**Vacuolar proton pump subunit B (atp6v1b2), Danio rerio**

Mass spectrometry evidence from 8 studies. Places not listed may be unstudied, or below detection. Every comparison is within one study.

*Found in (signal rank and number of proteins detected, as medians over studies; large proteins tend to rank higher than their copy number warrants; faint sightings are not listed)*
* telencephalon  #94 of 700 (1 study)
* tectum and habenula  #100 of 720 (1 study)
* medulla oblongata  #170 of 580 (1 study)
* PAC2 cells  #920 of 6400 (1 study)
* larva  #900 of 6000 (1 study)
* eye  #1300 of 2700 (1 study)
* embryo  #1000 of 1500 (1 study)
* atrium  #2600 of 5300 (1 study)
* ventricle  #3000 of 5000 (1 study)
* larval trunk  #3300 of 5700 (1 study)

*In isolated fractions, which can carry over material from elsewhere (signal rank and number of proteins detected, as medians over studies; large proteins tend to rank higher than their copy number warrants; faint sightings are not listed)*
* brain, myelin  #100 of 480 (1 study)